## Cryptococcus neoformans CNAG_01464 nitric oxide dioxygenase

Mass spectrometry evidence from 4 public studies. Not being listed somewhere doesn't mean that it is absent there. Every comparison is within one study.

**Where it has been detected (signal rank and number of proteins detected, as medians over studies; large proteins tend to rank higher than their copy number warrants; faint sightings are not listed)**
• cultured cells  #510 of 2700 (3 studies, 29 to 800)

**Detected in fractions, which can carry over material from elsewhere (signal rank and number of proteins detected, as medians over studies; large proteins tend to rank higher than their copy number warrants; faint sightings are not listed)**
• cultured cells, cytoplasm  #170 of 820 (1 study)

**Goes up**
• DMEM at 37°C and 5% CO2 vs YPD at 30°C, wild type, in Cryptococcus neoformans KN99 cells: 4× (n=4)